Mus musculus Rabl3 (Rab-like protein 3)

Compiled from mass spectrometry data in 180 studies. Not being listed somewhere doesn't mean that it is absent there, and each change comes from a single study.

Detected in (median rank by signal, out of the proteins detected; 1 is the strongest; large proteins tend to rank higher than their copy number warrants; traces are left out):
* kidney tubules  #310 of 6600 (1 study)
* kidney glomerulus  #420 of 8800 (1 study)
* forearm bone  #480 of 6400 (1 study)
* calvaria  #420 of 4600 (1 study)
* femur  #490 of 6200 (1 study)
* pelvis  #510 of 6100 (1 study)
* cardiac outflow tract  #600 of 6200 (1 study)
* C2C12 myotubes  #600 of 5400 (2 studies, 400 to 810)
* MII oocytes  #600 of 5200 (2 studies, 230 to 970)
* late 1-cell embryo  #780 of 5200 (2 studies, 180 to 1400)
* late 2-cell embryo  #880 of 5200 (2 studies, 190 to 1600)
* blastocyst  #990 of 5200 (2 studies, 500 to 1500)
* spinal cord stem cell cultures  #1400 of 7700 (1 study)
* small intestine epithelium  #1100 of 4200 (2 studies, 590 to 1600)
* olfactory bulb  #1000 of 2800 (1 study)
* Paneth cells (Mus musculus with Salmonella enterica)  #1400 of 4600 (1 study)
* Paneth cells  #1600 of 4600 (1 study)
* immortalized macrophages  #1700 of 4900 (1 study)
* glomerulus  #2100 of 7200 (2 studies, 440 to 3800)
* bone marrow-derived macrophages  #2000 of 6300 (5 studies, 520 to 5400)
* hepatocytes  #1700 of 3900 (5 studies, 640 to 4600)
* kidney  #2300 of 6800 (5 studies, 660 to 5700)
* sublingual gland  #1800 of 3900 (1 study)
* colon epithelial cells  #2400 of 6800 (3 studies, 1400 to 2600)
* tenocytes  #2300 of 6200 (1 study)
* mIMCD3 cells  #2300 of 5400 (1 study)
* jejunum  #2500 of 6700 (2 studies, 1100 to 4000)
* colon epithelium (Mus musculus with Citrobacter rodentium)  #2500 of 6300 (1 study)
* astrocytes  #2500 of 6200 (1 study)
* subcutaneous white adipose tissue  #2500 of 5900 (2 studies, 690 to 4300)
* nucleus pulposus  #2100 of 4300 (1 study)
* dorsal root ganglion  #3000 of 7900 (3 studies, 1900 to 3700)
* submandibular gland  #2200 of 3900 (1 study)
* hippocampus  #3000 of 6900 (6 studies, 390 to 5300)
* C2C12 cells  #3100 of 7200 (1 study)
* Neuro-2a cells  #3200 of 7200 (2 studies, 2900 to 3500)
* pancreatic islets  #3400 of 8400 (3 studies, 3200 to 5600)
* ovary  #3100 of 6900 (2 studies, 1100 to 5200)
* intestinal epithelial cells  #3200 of 7300 (1 study)
* pancreas  #3300 of 7400 (2 studies, 3100 to 3500)
* skeletal muscle  #3000 of 6100 (2 studies, 2400 to 3600)
* small intestine  #3000 of 6000 (2 studies, 2100 to 3900)
* liver  #3000 of 5700 (35 studies, middle half 2100 to 3900)
* MH22a cells  #3300 of 6300 (1 study)
* podocytes  #3600 of 7400 (1 study)
* colon  #4000 of 9400 (2 studies, 2300 to 5800)
* retina  #3300 of 6100 (1 study)
* brain  #3400 of 6300 (12 studies, middle half 1000 to 4300)
* BV-2 cells  #3500 of 6200 (3 studies, 1600 to 4100)
* NIH-3T3 cells  #3700 of 6800 (1 study)
* striatum  #4100 of 8300 (2 studies, 3200 to 5000)
* cerebral cortex  #3800 of 7100 (4 studies, 1500 to 4600)
* splenic red pulp macrophages  #3600 of 6400 (1 study)
* cardiomyocytes  #3500 of 5800 (2 studies, 3500 to 3600)
* γδT17 cells  #3600 of 6100 (1 study)
* cerebellum  #3800 of 6500 (4 studies, 240 to 4700)
* intestine  #3700 of 6200 (2 studies, 3100 to 4400)
* spleen  #4400 of 8600 (3 studies, 800 to 5300)
* lung  #4100 of 7700 (6 studies, 1400 to 5100)
* CD8+ T cells  #4000 of 7000 (4 studies, 3500 to 4100)
* large intestine  #4100 of 7300 (1 study)
* brown adipose tissue  #3900 of 6300 (2 studies, 2400 to 5400)
* mini-oocytes  #3800 of 6000 (1 study)
* forebrain  #4200 of 7600 (1 study)
* immortalized bone marrow-derived macrophages  #3500 of 5100 (1 study)
* IMG microglial cells  #4300 of 7700 (2 studies, 3800 to 4800)
* fibroblasts  #4400 of 7900 (1 study)
* heart left ventricle  #3500 of 5100 (1 study)
* gonadal adipose tissue  #4000 of 6400 (1 study)
* hepatoma cells  #4700 of 8600 (1 study)
* round spermatids  #4300 of 7000 (1 study)
* LM3 cells  #3900 of 5800 (1 study)
* thalamus  #4900 of 8800 (1 study)
* embryonic stem cells  #4400 of 6800 (5 studies, 1500 to 5500)
* NSC-34 cells  #4200 of 6300 (1 study)
* gonadal white adipocytes  #4700 of 7600 (1 study)
* glomeruli  #5300 of 9700 (1 study)
* E0771 cells  #4200 of 6000 (1 study)
* lymph node T cells  #4500 of 7000 (1 study)
* testis  #4800 of 7800 (2 studies, 4500 to 5100)
* blood progenitor cells  #5000 of 8300 (1 study)
* CD4+ T cells  #4700 of 7400 (2 studies, 4600 to 4900)
* stomach  #4700 of 7100 (1 study)
* peritoneal macrophages  #4600 of 6800 (1 study)
* embryonic fibroblasts  #4700 of 6900 (7 studies, 970 to 5900)
* cultured microglia  #4700 of 7000 (1 study)
* T cells  #4800 of 7400 (1 study)
* microglia  #4900 of 7400 (3 studies, 4500 to 5200)
* brain endothelial cells  #4900 of 7200 (1 study)
* B16-F10 cells  #4900 of 7400 (1 study)
* activated B cells  #5100 of 7800 (2 studies, 4700 to 5600)
* spinal cord macrophages  #5300 of 8400 (1 study)
* ML-1 cells  #4900 of 7000 (1 study)
* subcutaneous adipose tissue  #5600 of 8700 (1 study)
* MIN6 cells  #5600 of 8300 (1 study)
* thymus  #5500 of 8000 (1 study)
* primary neurons  #6000 of 9200 (1 study)
* visceral adipose tissue  #5900 of 8700 (1 study)

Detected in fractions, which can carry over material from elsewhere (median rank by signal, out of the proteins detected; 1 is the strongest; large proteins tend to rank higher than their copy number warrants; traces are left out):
* bone marrow, cytoplasm  #2000 of 8000 (1 study)

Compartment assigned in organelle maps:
* endoplasmic reticulum and golgi apparatus  E14TG2a cells
* endoplasmic reticulum  cortical neurons

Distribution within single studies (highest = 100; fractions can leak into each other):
* liver 100, brain 71, kidney 52
* 4-cell embryo 100, morula 96, late 2-cell embryo 85, 8-cell embryo 81, down to blastocyst 29
* cerebellum 100, hippocampus 54, cerebral cortex 16
* small intestine 100, skeletal muscle 84, brain 55, liver 52, down to spleen 28
* dorsal root ganglion 100, dorsal spinal cord 31, paw skin 8
* fractions of 4T1 cells: small extracellular vesicles 100, 2800 g pellet 67, large extracellular vesicles 56, motile vesicles 44, down to blebbisomes 32

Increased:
* activated vs naive — primary B cells from mouse lymph nodes — 1.9× (n=3)
* anti-IgM (40 h) vs naive — B cells purified from lymph nodes of adult C57BL/6 mice — 1.5× (n=3)
* anti-IgM + anti-CD40 (40 h) vs naive — B cells purified from lymph nodes of adult C57BL/6 mice — 1.6× (n=3)
* anti-IgM + anti-CD40 + IL-4 (40 h) vs naive — B cells purified from lymph nodes of adult C57BL/6 mice — 1.6× (n=3)
* hepatocyte-specific HyD-LIR-Venus expression (Alb-Cre) vs HyD-LIR flox/flox control without Cre — livers of 5-week-old HyD-LIR flox/flox mice — 1.7×
* zygotene vs leptotene spermatocytes — sorted male germ cells from mouse testis — 2.8× (n=3)

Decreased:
* LPS (6 h) vs untreated — immortalized mouse macrophages (wild type) — 2.7× (n=3)
* LPS (24 h) vs untreated — immortalized mouse macrophages (wild type) — 3× (n=3)
* LPS (6 h) vs untreated, in MARCKS knockout cells — immortalized mouse macrophages with CRISPR MARCKS knockout — 3.2× (n=3)
* LPS (24 h) vs untreated, in MARCKS knockout cells — immortalized mouse macrophages with CRISPR MARCKS knockout — 3.2× (n=3)
* ethanol vs untreated, in Bbs4 knockout cells — mouse kidney medullary (KM) cells — quantified only in Bbs4 KO untreated (n=3)
* postnatal day 10 vs day 5 — oocytes isolated from mouse ovaries — 2× (n=6)
* round spermatids vs late diplotene spermatocytes — sorted male germ cells from mouse testis — 1.6× (n=3)

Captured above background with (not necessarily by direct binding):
* Advillin-Cre TurboID vs Cre-negative control, both given biotin water — streptavidin pull-downs from L3-L5 dorsal root ganglia of adult mice fed biotin water — 10× (n=8)
* microcystin-LR beads vs empty beads, double knockout cells — microcystin-LR bead pull-downs from mouse embryonic fibroblasts — 2.7× (n=3)
* Anxa1-Cre APEX2 pull-down vs Cre-negative control, Lrrk2 G2019S vehicle — streptavidin pull-downs of APEX2-biotinylated proteins from the substantia nigra pars compacta of adult mice with Anxa1-Cre-targeted dopamine neurons — quantified only in G2019S vehicle (n=3)

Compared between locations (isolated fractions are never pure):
* MoVes vs small EVs — extracellular vesicles from mouse 4T1 breast cancer cells — 2.1× lower (n=3)
* dorsal spinal cord vs dorsal root ganglia — Mus musculus — 3.1× lower (n=6)
* kidney vs brain — Mus musculus — 1.4× lower (n=2)
* kidney vs brain — Mus musculus — 1.6× lower (n=2)
* liver vs brain — Mus musculus — 1.4× higher (n=2)
* epithelial cell-enriched fraction vs whole jejunum tissue — Mus musculus — 1.7× higher (n=9)
* exosomes vs parental cell lysate — Mus musculus T-cell blasts — 9.2× higher (n=3)